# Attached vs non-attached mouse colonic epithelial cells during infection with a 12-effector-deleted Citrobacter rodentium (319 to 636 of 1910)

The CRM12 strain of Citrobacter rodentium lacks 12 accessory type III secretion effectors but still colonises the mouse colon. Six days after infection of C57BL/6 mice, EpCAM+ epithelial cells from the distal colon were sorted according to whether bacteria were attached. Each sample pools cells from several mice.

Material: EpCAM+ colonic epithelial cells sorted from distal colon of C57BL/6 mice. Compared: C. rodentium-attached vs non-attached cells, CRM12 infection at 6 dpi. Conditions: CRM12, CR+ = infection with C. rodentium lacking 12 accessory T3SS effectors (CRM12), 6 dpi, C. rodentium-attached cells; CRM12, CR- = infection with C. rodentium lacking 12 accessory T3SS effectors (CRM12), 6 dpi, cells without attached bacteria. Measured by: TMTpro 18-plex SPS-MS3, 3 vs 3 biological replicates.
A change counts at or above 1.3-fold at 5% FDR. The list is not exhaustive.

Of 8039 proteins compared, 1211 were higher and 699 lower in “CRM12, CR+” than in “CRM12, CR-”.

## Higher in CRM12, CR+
• secD (Protein translocase subunit SecD) — 4.7×, 3/3 agree, q=0.02
• manX (PTS system mannose-specific EIIAB component) — 4.7×, 3/3 agree, q=0.04
• ilvD (Dihydroxy-acid dehydratase) — 4.7×, 3/3 agree, q=0.02
• rplK (50S ribosomal protein L11) — 4.7×, 3/3 agree, q=0.02
• mutL (DNA mismatch repair protein MutL) — 4.7×, 2/2 agree, q=0.03
• stpA (DNA-binding protein) — 4.6×, 3/3 agree, q=0.02
• mdoH (Glucans biosynthesis glucosyltransferase H) — 4.6×, 3/3 agree, q=0.02
• galU (UTP--glucose-1-phosphate uridylyltransferase) — 4.6×, 3/3 agree, q=0.04
• fldA (Flavodoxin) — 4.6×, 3/3 agree, q=0.02
• gloA (Lactoylglutathione lyase) — 4.6×, 3/3 agree, q=0.03
• argG (Argininosuccinate synthase) — 4.6×, 3/3 agree, q=0.02
• pntB (NAD(P) transhydrogenase subunit beta) — 4.6×, 3/3 agree, q=0.02
• espF (T3SS effector protein EspF) — 4.6×, 3/3 agree, q=0.02
• btuB (Vitamin B12 transporter BtuB) — 4.6×, 3/3 agree, q=0.03
• pdxK (pyridoxal kinase) — 4.6×, 2/2 agree, q=0.02
• rpsC (30S ribosomal protein S3) — 4.6×, 3/3 agree, q=0.03
• nanA (N-acetylneuraminate lyase) — 4.6×, 3/3 agree, q=0.05
• lrp (Leucine-responsive regulatory protein) — 4.6×, 3/3 agree, q=0.03
• cysG (Siroheme synthase) — 4.6×, 3/3 agree, q=0.02
• fis (DNA-binding protein Fis) — 4.6×, 3/3 agree, q=0.02
• ftsH (ATP-dependent zinc metalloprotease FtsH) — 4.6×, 3/3 agree, q=0.02
• ahpF (Alkyl hydroperoxide reductase subunit F) — 4.5×, 3/3 agree, q=0.02
• rpoA (DNA-directed RNA polymerase subunit alpha) — 4.5×, 3/3 agree, q=0.02
• adhE (Aldehyde-alcohol dehydrogenase) — 4.5×, 3/3 agree, q=0.02
• dnaK (Chaperone protein DnaK) — 4.5×, 3/3 agree, q=0.03
• carB (Carbamoyl-phosphate synthase large chain) — 4.5×, 3/3 agree, q=0.03
• rpsL (30S ribosomal protein S12) — 4.5×, 3/3 agree, q=0.02
• imp (LPS-assembly protein LptD) — 4.5×, 3/3 agree, q=0.02
• hupB (DNA-binding protein HU-beta) — 4.5×, 3/3 agree, q=0.03
• purA (Adenylosuccinate synthetase) — 4.5×, 3/3 agree, q=0.02
• damX (Cell division protein DamX) — 4.5×, 3/3 agree, q=0.02
• rpoC (DNA-directed RNA polymerase subunit beta') — 4.5×, 3/3 agree, q=0.02
• ppiD (Peptidyl-prolyl cis-trans isomerase D) — 4.5×, 3/3 agree, q=0.02
• pheT (Phenylalanine--tRNA ligase beta subunit) — 4.5×, 3/3 agree, q=0.02
• nuoF (NADH-quinone oxidoreductase subunit F) — 4.5×, 3/3 agree, q=0.02
• ROD_46831 (Putative phospholipid-binding protein) — 4.5×, 3/3 agree, q=0.02
• espA (T3SS translocator protein EspA) — 4.5×, 3/3 agree, q=0.03
• fabD (Malonyl CoA-acyl carrier protein transacylase) — 4.5×, 3/3 agree, q=0.02
• emrA (Multidrug resistance protein A) — 4.5×, 3/3 agree, q=0.02
• gltD (Glutamate synthase (NADPH) small subunit) — 4.5×, 3/3 agree, q=0.04
• ppa (Inorganic pyrophosphatase) — 4.5×, 3/3 agree, q=0.02
• glnK (Nitrogen regulatory protein P-II) — 4.5×, 3/3 agree, q=0.04
• tolR (Tol-Pal system protein TolR) — 4.5×, 3/3 agree, q=0.03
• ROD_15301 (Peptidase_M3 domain-containing protein) — 4.5×, 3/3 agree, q=0.03
• ilvA (L-threonine dehydratase) — 4.4×, 3/3 agree, q=0.02
• lpoA (Penicillin-binding protein activator LpoA) — 4.4×, 3/3 agree, q=0.02
• nlpD (Lipoprotein) — 4.4×, 3/3 agree, q=0.03
• espB (T3SS effector protein EspB) — 4.4×, 3/3 agree, q=0.04
• adhC (S-(hydroxymethyl)glutathione dehydrogenase) — 4.4×, 3/3 agree, q=0.02
• atpD (ATP synthase subunit beta) — 4.4×, 3/3 agree, q=0.02
• frdA (Fumarate reductase flavoprotein subunit) — 4.4×, 3/3 agree, q=0.02
• iscS (Cysteine desulfurase IscS) — 4.4×, 3/3 agree, q=0.02
• ligA (DNA ligase) — 4.4×, 3/3 agree, q=0.02
• tsx (Nucleoside-specific channel-forming protein Tsx) — 4.4×, 3/3 agree, q=0.02
• pal (Peptidoglycan-associated protein) — 4.4×, 3/3 agree, q=0.02
• ROD_05481 (Putative short chain dehydrogenase) — 4.4×, 3/3 agree, q=0.02
• nifU (Iron-sulfur cluster assembly scaffold protein IscU) — 4.4×, 3/3 agree, q=0.03
• ROD_30131 (T3SS component) — 4.4×, 3/3 agree, q=0.02
• manA (Mannose-6-phosphate isomerase) — 4.4×, 3/3 agree, q=0.02
• ROD_50501 (Putative peptidase) — 4.4×, 3/3 agree, q=0.03
• pfkA (ATP-dependent 6-phosphofructokinase) — 4.4×, 3/3 agree, q=0.02
• ROD_42051 (Putative rhodanase-like exported protein) — 4.4×, 3/3 agree, q=0.03
• rpsS (30S ribosomal protein S19) — 4.4×, 3/3 agree, q=0.03
• kfcE (Putative fimbrial chaperone protein) — 4.4×, 3/3 agree, q=0.02
• secA (Protein translocase subunit SecA) — 4.4×, 3/3 agree, q=0.02
• bfr (Bacterioferritin) — 4.4×, 3/3 agree, q=0.02
• codA (Cytosine deaminase) — 4.4×, 3/3 agree, q=0.03
• ler (Ler transcriptional regulator) — 4.4×, 3/3 agree, q=0.03
• dcyD (D-cysteine desulfhydrase) — 4.4×, 3/3 agree, q=0.04
• ROD_33141 (Putative endoribonuclease) — 4.3×, 3/3 agree, q=0.02
• hisD (Histidinol dehydrogenase) — 4.3×, 3/3 agree, q=0.03
• rplL (50S ribosomal protein L7/L12) — 4.3×, 3/3 agree, q=0.02
• pcnB (Poly(A) polymerase I) — 4.3×, 3/3 agree, q=0.02
• elbB (Glyoxalase) — 4.3×, 2/2 agree, q=0.02
• rpoB (DNA-directed RNA polymerase subunit beta) — 4.3×, 3/3 agree, q=0.02
• secB (Protein-export protein SecB) — 4.3×, 3/3 agree, q=0.03
• rpsK (30S ribosomal protein S11) — 4.3×, 3/3 agree, q=0.03
• nuoE (NADH-quinone oxidoreductase subunit E) — 4.3×, 3/3 agree, q=0.02
• gyrA (DNA gyrase subunit A) — 4.3×, 3/3 agree, q=0.02
• nfnB (Oxygen-insensitive NAD(P)H nitroreductase) — 4.3×, 3/3 agree, q=0.02
• rplF (50S ribosomal protein L6) — 4.3×, 3/3 agree, q=0.02
• groL (Chaperonin GroEL) — 4.3×, 3/3 agree, q=0.02
• ptsI (Phosphoenolpyruvate-protein phosphotransferase) — 4.3×, 3/3 agree, q=0.02
• cysN (Sulfate adenylyltransferase subunit 1) — 4.3×, 3/3 agree, q=0.02
• folE (GTP cyclohydrolase 1) — 4.3×, 3/3 agree, q=0.03
• leuB (3-isopropylmalate dehydrogenase) — 4.3×, 3/3 agree, q=0.03
• cysJ (Sulfite reductase) — 4.3×, 3/3 agree, q=0.02
• degQ (Periplasmic serine endoprotease DegP-like) — 4.3×, 3/3 agree, q=0.03
• manY (Mannose-specific PTS system EIIC component) — 4.3×, 3/3 agree, q=0.02
• pnp (Polyribonucleotide nucleotidyltransferase) — 4.3×, 3/3 agree, q=0.02
• gnd (6-phosphogluconate dehydrogenase, decarboxylating) — 4.3×, 3/3 agree, q=0.02
• wzzE (ECA polysaccharide chain length modulation protein) — 4.3×, 3/3 agree, q=0.03
• lpoB (Penicillin-binding protein activator LpoB) — 4.3×, 3/3 agree, q=0.02
• fliY (Cystine-binding periplasmic protein) — 4.3×, 3/3 agree, q=0.04
• zwf (Glucose-6-phosphate 1-dehydrogenase) — 4.3×, 3/3 agree, q=0.03
• rplO (50S ribosomal protein L15) — 4.2×, 3/3 agree, q=0.02
• dppA (Dipeptide ABC transporter, substrate-binding protein) — 4.2×, 3/3 agree, q=0.03
• acrA (Acriflavin resistance protein A) — 4.2×, 3/3 agree, q=0.03
• ubiD (3-octaprenyl-4-hydroxybenzoate carboxy-lyase) — 4.2×, 3/3 agree, q=0.03
• ispG (4-hydroxy-3-methylbut-2-en-1-yl diphosphate synthase (flavodoxin)) — 4.2×, 3/3 agree, q=0.03
• gapA (Glyceraldehyde-3-phosphate dehydrogenase) — 4.2×, 3/3 agree, q=0.03
• Ckb (Creatine kinase B-type) from Mus musculus — 4.2×, 3/3 agree, q=0.02
• argB (Acetylglutamate kinase) — 4.2×, 3/3 agree, q=0.02
• corC (Magnesium and cobalt efflux protein) — 4.2×, 3/3 agree, q=0.02
• rplU (50S ribosomal protein L21) — 4.2×, 3/3 agree, q=0.02
• cysH (Phosphoadenosine 5'-phosphosulfate reductase) — 4.2×, 3/3 agree, q=0.04
• rho (Transcription termination factor Rho) — 4.2×, 3/3 agree, q=0.03
• ROD_01681 (UPF0325 protein ROD_01681) — 4.2×, 3/3 agree, q=0.02
• bamB (Outer membrane protein assembly factor BamB) — 4.2×, 3/3 agree, q=0.02
• ROD_05471 (Thioredoxin-like protein) — 4.2×, 3/3 agree, q=0.02
• dapA (4-hydroxy-tetrahydrodipicolinate synthase) — 4.2×, 3/3 agree, q=0.02
• dcrB (Inner membrane lipoprotein DcrB) — 4.2×, 3/3 agree, q=0.03
• ROD_44171 (Putative transcription accessory protein) — 4.2×, 3/3 agree, q=0.03
• adk (Adenylate kinase) — 4.2×, 3/3 agree, q=0.03
• modF (Putative molybdenum transport ATP-binding protein (Photorepair protein PhrA)) — 4.2×, 3/3 agree, q=0.02
• ROD_14161 (Glutaredoxin) — 4.2×, 3/3 agree, q=0.04
• ROD_47072 (Hypothetical prophage protein) — 4.2×, 3/3 agree, q=0.02
• sucA (oxoglutarate dehydrogenase (succinyl-transferring)) — 4.2×, 3/3 agree, q=0.02
• ptsH (Phosphocarrier protein HPr) — 4.2×, 3/3 agree, q=0.03
• fkpA (Peptidyl-prolyl cis-trans isomerase) — 4.2×, 3/3 agree, q=0.03
• hslU (ATP-dependent protease ATPase subunit HslU) — 4.2×, 3/3 agree, q=0.02
• gltB (Glutamate synthase) — 4.2×, 3/3 agree, q=0.02
• rbfA (Ribosome-binding factor A) — 4.1×, 3/3 agree, q=0.03
• rpsQ (30S ribosomal protein S17) — 4.1×, 2/2 agree, q=0.02
• htpG (Chaperone protein HtpG) — 4.1×, 3/3 agree, q=0.02
• selB (Selenocysteine-specific elongation factor) — 4.1×, 3/3 agree, q=0.02
• ribE (Riboflavin synthase) — 4.1×, 3/3 agree, q=0.03
• rpsM (30S ribosomal protein S13) — 4.1×, 3/3 agree, q=0.02
• Fbln5 (Fibulin-5) from Mus musculus — 4.1×, 3/3 agree, q=0.02
• sfcA (NAD-dependent malic enzyme) — 4.1×, 3/3 agree, q=0.02
• mipA (MltA-interacting protein) — 4.1×, 3/3 agree, q=0.02
• cspA (Cold shock protein) — 4.1×, 3/3 agree, q=0.03
• accA (Acetyl-coenzyme A carboxylase carboxyl transferase subunit alpha) — 4.1×, 3/3 agree, q=0.03
• yidC (Membrane protein insertase YidC) — 4.1×, 3/3 agree, q=0.02
• dacC (serine-type D-Ala-D-Ala carboxypeptidase) — 4.1×, 3/3 agree, q=0.02
• sucD (Succinate--CoA ligase) — 4.1×, 3/3 agree, q=0.03
• rpsA (30S ribosomal protein S1) — 4.1×, 3/3 agree, q=0.02
• lepA (Elongation factor 4) — 4.1×, 3/3 agree, q=0.02
• tsaD (tRNA N6-adenosine threonylcarbamoyltransferase) — 4.1×, 3/3 agree, q=0.03
• gst (Glutathione S-transferase) — 4.1×, 3/3 agree, q=0.04
• ompA (Outer membrane protein A) — 4.1×, 3/3 agree, q=0.02
• panC (Pantothenate synthetase) — 4.1×, 3/3 agree, q=0.04
• greA (Transcription elongation factor GreA) — 4.1×, 3/3 agree, q=0.03
• fdoG (Formate dehydrogenase-O, major subunit) — 4.1×, 3/3 agree, q=0.02
• rhlB (ATP-dependent RNA helicase RhlB) — 4.1×, 3/3 agree, q=0.03
• tig (Trigger factor) — 4.1×, 3/3 agree, q=0.02
• can (Carbonic anhydrase) — 4.1×, 3/3 agree, q=0.04
• deaD (ATP-dependent RNA helicase DeaD) — 4.1×, 3/3 agree, q=0.02
• pykF (Pyruvate kinase) — 4.1×, 3/3 agree, q=0.02
• carA (Carbamoyl-phosphate synthase small chain) — 4.1×, 3/3 agree, q=0.03
• ROD_13891 (Putative periplasmic solute-binding protein) — 4.1×, 3/3 agree, q=0.03
• hmpA (Flavohemoprotein) — 4.1×, 3/3 agree, q=0.04
• ROD_39821 (UPF0438 protein YifE) — 4.1×, 3/3 agree, q=0.03
• ROD_46281 (Putative organic solvent tolerance protein) — 4.1×, 3/3 agree, q=0.05
• rplN (50S ribosomal protein L14) — 4.1×, 3/3 agree, q=0.02
• escD (T3SS structural protein EscD) — 4.1×, 3/3 agree, q=0.02
• uvrA (UvrABC system protein A) — 4.1×, 3/3 agree, q=0.02
• pntA (NAD(P) transhydrogenase subunit alpha) — 4.1×, 3/3 agree, q=0.02
• ilvC (Ketol-acid reductoisomerase (NADP(+))) — 4×, 3/3 agree, q=0.02

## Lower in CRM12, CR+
• Mybbp1a (Myb-binding protein 1A) — 1.6×, 3/3 agree, q=0.02
• Dimt1 (Dimethyladenosine transferase) — 1.6×, 3/3 agree, q=0.02
• Emg1 (Ribosomal RNA small subunit methyltransferase NEP1) — 1.6×, 3/3 agree, q=0.02
• Gbe1 (1,4-alpha-glucan-branching enzyme) — 1.6×, 3/3 agree, q=0.02
• Mpi (Mannose-6-phosphate isomerase) — 1.6×, 3/3 agree, q=0.02
• Gsdmc2 (Gasdermin-C2) — 1.6×, 3/3 agree, q=0.02
• Trmt2a (tRNA (uracil-5-)-methyltransferase homolog A) — 1.6×, 3/3 agree, q=0.02
• Pdcd5 (Programmed cell death protein 5) — 1.6×, 3/3 agree, q=0.02
• Arhgef39 (Rho guanine nucleotide exchange factor 39) — 1.6×, 3/3 agree, q=0.03
• Relb (Transcription factor RelB) — 1.6×, 3/3 agree, q=0.03
• Fabp2 (Fatty acid-binding protein, intestinal) — 1.6×, 3/3 agree, q=0.03
• Utp14a (U3 small nucleolar RNA-associated protein 14 homolog A) — 1.6×, 3/3 agree, q=0.02
• Crkl (Crk-like protein) — 1.6×, 3/3 agree, q=0.02
• Nusap1 (Nucleolar and spindle-associated protein 1) — 1.6×, 3/3 agree, q=0.04
• Pebp1 (Phosphatidylethanolamine-binding protein 1) — 1.6×, 3/3 agree, q=0.02
• Fasn (Fatty acid synthase) — 1.6×, 3/3 agree, q=0.02
• Rpf1 (Ribosome production factor 1) — 1.6×, 3/3 agree, q=0.03
• Casp6 (Caspase-6) — 1.6×, 3/3 agree, q=0.02
• Adss2 (Adenylosuccinate synthetase isozyme 2) — 1.6×, 3/3 agree, q=0.02
• Fam118b (Protein FAM118B) — 1.6×, 3/3 agree, q=0.02
• Pycr3 (Pyrroline-5-carboxylate reductase 3) — 1.6×, 3/3 agree, q=0.02
• Card11 (Caspase recruitment domain-containing protein 11) — 1.6×, 3/3 agree, q=0.03
• Rplp0 (Large ribosomal subunit protein uL10) — 1.6×, 3/3 agree, q=0.02
• Noc3l (Nucleolar complex protein 3 homolog) — 1.6×, 3/3 agree, q=0.02
• Pbdc1 (Protein PBDC1) — 1.6×, 3/3 agree, q=0.02
• Pgls (6-phosphogluconolactonase) — 1.6×, 3/3 agree, q=0.02
• Ftsj3 (pre-rRNA 2'-O-ribose RNA methyltransferase FTSJ3) — 1.6×, 3/3 agree, q=0.02
• Smap (Small acidic protein) — 1.6×, 3/3 agree, q=0.02
• Tnfrsf11a (Tumor necrosis factor receptor superfamily member 11A) — 1.6×, 3/3 agree, q=0.02
• Gpx2 (Glutathione peroxidase 2) — 1.6×, 3/3 agree, q=0.02
• Krr1 (KRR1 small subunit processome component homolog) — 1.6×, 3/3 agree, q=0.02
• Gsto1 (Glutathione S-transferase omega-1) — 1.6×, 3/3 agree, q=0.02
• Noc4l (Nucleolar complex protein 4 homolog) — 1.6×, 3/3 agree, q=0.02
• S100a6 (Protein S100-A6) — 1.6×, 3/3 agree, q=0.02
• Mpzl1 (Myelin protein zero-like protein 1) — 1.6×, 3/3 agree, q=0.03
• Tifa (TRAF-interacting protein with FHA domain-containing protein A) — 1.6×, 3/3 agree, q=0.02
• Kcnn4 (Intermediate conductance calcium-activated potassium channel protein 4) — 1.6×, 3/3 agree, q=0.03
• Hmbox1 (Homeobox-containing protein 1) — 1.6×, 3/3 agree, q=0.02
• Rwdd1 (RWD domain-containing protein 1) — 1.6×, 3/3 agree, q=0.02
• Isyna1 (Inositol-3-phosphate synthase 1) — 1.6×, 3/3 agree, q=0.02
• Fhod1 (FH1/FH2 domain-containing protein 1) — 1.6×, 3/3 agree, q=0.02
• Galk1 (Galactokinase) — 1.6×, 3/3 agree, q=0.02
• Ift22 (Intraflagellar transport protein 22 homolog) — 1.6×, 3/3 agree, q=0.02
• Ddx52 (Probable ATP-dependent RNA helicase DDX52) — 1.6×, 3/3 agree, q=0.02
• Trmt112 (Multifunctional methyltransferase subunit TRM112-like protein) — 1.6×, 3/3 agree, q=0.04
• Shmt1 (Serine hydroxymethyltransferase, cytosolic) — 1.6×, 3/3 agree, q=0.02
• Strap (Serine-threonine kinase receptor-associated protein) — 1.6×, 3/3 agree, q=0.02
• Sgta (Small glutamine-rich tetratricopeptide repeat-containing protein alpha) — 1.6×, 3/3 agree, q=0.02
• Prorsd1 (Prolyl-tRNA synthetase associated domain-containing protein 1) — 1.6×, 3/3 agree, q=0.03
• Casp3 (Caspase-3) — 1.6×, 3/3 agree, q=0.02
• Hmgb1 (High mobility group protein B1) — 1.6×, 3/3 agree, q=0.02
• Utp20 (Small subunit processome component 20 homolog) — 1.6×, 3/3 agree, q=0.02
• Glo1 (Lactoylglutathione lyase) — 1.6×, 3/3 agree, q=0.02
• Sarnp (SAP domain-containing ribonucleoprotein) — 1.6×, 3/3 agree, q=0.02
• Fis1 (Mitochondrial fission 1 protein) — 1.6×, 3/3 agree, q=0.02
• Aldh1l1 (Cytosolic 10-formyltetrahydrofolate dehydrogenase) — 1.6×, 3/3 agree, q=0.02
• Hk2 (Hexokinase-2) — 1.6×, 3/3 agree, q=0.02
• Nagk (N-acetyl-D-glucosamine kinase) — 1.6×, 3/3 agree, q=0.03
• Ccdc86 (Coiled-coil domain-containing protein 86) — 1.6×, 3/3 agree, q=0.02
• Acp1 (Low molecular weight phosphotyrosine protein phosphatase) — 1.6×, 3/3 agree, q=0.02
• Surf6 (Surfeit locus protein 6) — 1.6×, 3/3 agree, q=0.02
• Hmgn1 (Non-histone chromosomal protein HMG-14) — 1.6×, 3/3 agree, q=0.02
• Rsl1d1 (Ribosomal L1 domain-containing protein 1) — 1.6×, 3/3 agree, q=0.02
• Dnajc9 (DnaJ homolog subfamily C member 9) — 1.6×, 3/3 agree, q=0.02
• Pinx1 (PIN2/TERF1-interacting telomerase inhibitor 1) — 1.6×, 3/3 agree, q=0.03
• Pdcd11 (Protein RRP5 homolog) — 1.6×, 3/3 agree, q=0.02
• Crk (Adapter molecule crk) — 1.6×, 3/3 agree, q=0.02
• Hmgb3 (High mobility group protein B3) — 1.6×, 3/3 agree, q=0.02
• Nos2 (Nitric oxide synthase, inducible) — 1.6×, 3/3 agree, q=0.02
• Rrp12 (RRP12-like protein) — 1.6×, 3/3 agree, q=0.02
• Cep55 (Centrosomal protein of 55 kDa) — 1.6×, 3/3 agree, q=0.02
• Nfkbia (NF-kappa-B inhibitor alpha) — 1.6×, 3/3 agree, q=0.03
• Rnh1 (Ribonuclease inhibitor) — 1.6×, 3/3 agree, q=0.02
• Gclm (Glutamate--cysteine ligase regulatory subunit) — 1.6×, 3/3 agree, q=0.02
• Nampt (Nicotinamide phosphoribosyltransferase) — 1.6×, 3/3 agree, q=0.02
• Lsm6 (U6 snRNA-associated Sm-like protein LSm6) — 1.6×, 3/3 agree, q=0.03
• Cd81 (CD81 antigen) — 1.6×, 3/3 agree, q=0.02
• Nxpe2 (NXPE family member 2) — 1.6×, 3/3 agree, q=0.02
• Spout1 (28S rRNA (uridine-N(3))-methyltransferase) — 1.6×, 3/3 agree, q=0.02
• Kif14 (Kinesin-like protein KIF14) — 1.6×, 3/3 agree, q=0.03
• Snx3 (Sorting nexin-3) — 1.6×, 3/3 agree, q=0.02
• Ube2l3 (Ubiquitin-conjugating enzyme E2 L3) — 1.6×, 3/3 agree, q=0.02
• Nom1 (Nucleolar MIF4G domain-containing protein 1) — 1.6×, 3/3 agree, q=0.02
• Nfkb1 (Nuclear factor NF-kappa-B p105 subunit) — 1.6×, 3/3 agree, q=0.02
• Stip1 (Stress-induced-phosphoprotein 1) — 1.6×, 3/3 agree, q=0.02
• Ung (Uracil-DNA glycosylase) — 1.6×, 3/3 agree, q=0.04
• Ciao1 (Probable cytosolic iron-sulfur protein assembly protein CIAO1) — 1.6×, 3/3 agree, q=0.02
• Gatm (Glycine amidinotransferase, mitochondrial) — 1.6×, 3/3 agree, q=0.02
• Ssb (Lupus La protein homolog) — 1.6×, 3/3 agree, q=0.02
• Gnl2 (Nucleolar GTP-binding protein 2) — 1.6×, 3/3 agree, q=0.02
• Polb (DNA polymerase beta) — 1.6×, 3/3 agree, q=0.03
• Myo1b (Unconventional myosin-Ib) — 1.6×, 3/3 agree, q=0.02
• Ggact (Gamma-glutamylaminecyclotransferase) — 1.6×, 3/3 agree, q=0.04
• Q91V76 (Ester hydrolase C11orf54 homolog) — 1.6×, 3/3 agree, q=0.03
• D8Ertd738e (Leydig cell tumor 10 kDa protein homolog) — 1.6×, 3/3 agree, q=0.02
• Ca2 (Carbonic anhydrase 2) — 1.6×, 3/3 agree, q=0.02
• Clic6 (Chloride intracellular channel protein 6) — 1.6×, 3/3 agree, q=0.02
• Ubxn1 (UBX domain-containing protein 1) — 1.6×, 3/3 agree, q=0.02
• Sh3bgrl (Adapter Sh3bgrl) — 1.6×, 3/3 agree, q=0.03
• Nop53 (Ribosome biogenesis protein NOP53) — 1.6×, 3/3 agree, q=0.02
• Gnl3 (Guanine nucleotide-binding protein-like 3) — 1.6×, 3/3 agree, q=0.02
• Unc119 (Protein unc-119 homolog A) — 1.6×, 3/3 agree, q=0.05
• Tpi1 (Triosephosphate isomerase) — 1.6×, 3/3 agree, q=0.02
• Uchl3 (Ubiquitin carboxyl-terminal hydrolase isozyme L3) — 1.6×, 3/3 agree, q=0.02
• Bcl10 (B-cell lymphoma/leukemia 10) — 1.6×, 3/3 agree, q=0.03
• Gsdme (Gasdermin-E) — 1.6×, 3/3 agree, q=0.04
• Tmem176a (Transmembrane protein 176A) — 1.6×, 3/3 agree, q=0.03
• Rrp36 (Ribosomal RNA processing protein 36 homolog) — 1.6×, 3/3 agree, q=0.03
• Lrig3 (Leucine-rich repeats and immunoglobulin-like domains protein 3) — 1.5×, 3/3 agree, q=0.04
• Fxr1 (RNA-binding protein FXR1) — 1.5×, 3/3 agree, q=0.02
• Ssx2ip (Afadin- and alpha-actinin-binding protein) — 1.5×, 3/3 agree, q=0.03
• Fus (RNA-binding protein FUS) — 1.5×, 3/3 agree, q=0.02
• Cebpz (CCAAT/enhancer-binding protein zeta) — 1.5×, 3/3 agree, q=0.02
• Ddx18 (ATP-dependent RNA helicase DDX18) — 1.5×, 3/3 agree, q=0.02
• Rrs1 (Ribosome biogenesis regulatory protein homolog) — 1.5×, 3/3 agree, q=0.02
• Nop2 (28S rRNA (cytosine-C(5))-methyltransferase) — 1.5×, 3/3 agree, q=0.02
• Nsd2 (Histone-lysine N-methyltransferase NSD2) — 1.5×, 3/3 agree, q=0.02
• Pea15 (Astrocytic phosphoprotein PEA-15) — 1.5×, 3/3 agree, q=0.03
• Wdr74 (WD repeat-containing protein 74) — 1.5×, 3/3 agree, q=0.03
• Ebna1bp2 (Probable rRNA-processing protein EBP2) — 1.5×, 3/3 agree, q=0.03
• Ddx54 (ATP-dependent RNA helicase DDX54) — 1.5×, 3/3 agree, q=0.02
• Nsun2 (RNA cytosine C(5)-methyltransferase NSUN2) — 1.5×, 3/3 agree, q=0.02
• Nsa2 (Ribosome biogenesis protein NSA2 homolog) — 1.5×, 3/3 agree, q=0.03
• Ddx10 (Probable ATP-dependent RNA helicase DDX10) — 1.5×, 3/3 agree, q=0.02
• Arfgef1 (Brefeldin A-inhibited guanine nucleotide-exchange protein 1) — 1.5×, 3/3 agree, q=0.02
• Utp18 (U3 small nucleolar RNA-associated protein 18 homolog) — 1.5×, 3/3 agree, q=0.03
• Hnrnpdl (Heterogeneous nuclear ribonucleoprotein D-like) — 1.5×, 3/3 agree, q=0.02
• Nifk (MKI67 FHA domain-interacting nucleolar phosphoprotein) — 1.5×, 3/3 agree, q=0.02
• Ptma (Prothymosin alpha) — 1.5×, 3/3 agree, q=0.03
• Arih2 (E3 ubiquitin-protein ligase ARIH2) — 1.5×, 3/3 agree, q=0.02
• Ubap1 (Ubiquitin-associated protein 1) — 1.5×, 3/3 agree, q=0.02
• Vps37c (Vacuolar protein sorting-associated protein 37C) — 1.5×, 3/3 agree, q=0.02
• Rpl7l1 (Large ribosomal subunit protein uL30-like 1) — 1.5×, 3/3 agree, q=0.02
• Ppih (Peptidyl-prolyl cis-trans isomerase H) — 1.5×, 3/3 agree, q=0.04
• Hmgb2 (High mobility group protein B2) — 1.5×, 3/3 agree, q=0.02
• Bop1 (Ribosome biogenesis protein BOP1) — 1.5×, 3/3 agree, q=0.02
• Eif1ax (Eukaryotic translation initiation factor 1A, X-chromosomal) — 1.5×, 3/3 agree, q=0.02
• Tbl3 (Transducin beta-like protein 3) — 1.5×, 3/3 agree, q=0.02
• Tnpo3 (Transportin-3) — 1.5×, 3/3 agree, q=0.02
• Fkbp3 (Peptidyl-prolyl cis-trans isomerase FKBP3) — 1.5×, 3/3 agree, q=0.03
• Rpf2 (Ribosome production factor 2 homolog) — 1.5×, 3/3 agree, q=0.03
• Armt1 (Damage-control phosphatase ARMT1) — 1.5×, 3/3 agree, q=0.03
• Rbm34 (RNA-binding protein 34) — 1.5×, 3/3 agree, q=0.02
• Pip4k2c (Phosphatidylinositol 5-phosphate 4-kinase type-2 gamma) — 1.5×, 3/3 agree, q=0.02
• Rbm19 (Probable RNA-binding protein 19) — 1.5×, 3/3 agree, q=0.02
• Pomp (Proteasome maturation protein) — 1.5×, 3/3 agree, q=0.04
• Gss (Glutathione synthetase) — 1.5×, 3/3 agree, q=0.02
• Pfdn1 (Prefoldin subunit 1) — 1.5×, 3/3 agree, q=0.04
• Sema5a (Semaphorin-5A) — 1.5×, 3/3 agree, q=0.03
• Larp7 (La-related protein 7) — 1.5×, 3/3 agree, q=0.02
• Eef2 (Elongation factor 2) — 1.5×, 3/3 agree, q=0.02
• Gsta1 (Glutathione S-transferase A1) — 1.5×, 3/3 agree, q=0.02
• Tlr1 (Toll-like receptor 1) — 1.5×, 3/3 agree, q=0.02
• Hmga1 (High mobility group protein HMG-I/HMG-Y) — 1.5×, 3/3 agree, q=0.03
• Ddx51 (ATP-dependent RNA helicase DDX51) — 1.5×, 3/3 agree, q=0.02
• Igf2bp2 (Insulin-like growth factor 2 mRNA-binding protein 2) — 1.5×, 3/3 agree, q=0.02
• Mphosph10 (U3 small nucleolar ribonucleoprotein protein MPP10) — 1.5×, 3/3 agree, q=0.03
• Ncaph2 (Condensin-2 complex subunit H2) — 1.5×, 3/3 agree, q=0.02
• Uhrf1 (E3 ubiquitin-protein ligase UHRF1) — 1.5×, 3/3 agree, q=0.03